MGAL_10B028265 – Alpha-mannosidase, Mytilus galloprovincialis

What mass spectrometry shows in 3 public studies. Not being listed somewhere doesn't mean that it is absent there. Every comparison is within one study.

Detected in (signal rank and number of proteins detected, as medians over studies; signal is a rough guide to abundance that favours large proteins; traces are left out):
- hemocytes	#170 of 1100 (1 study)
- gill	#1100 of 3600 (1 study)
- oocytes	#1100 of 2700 (1 study)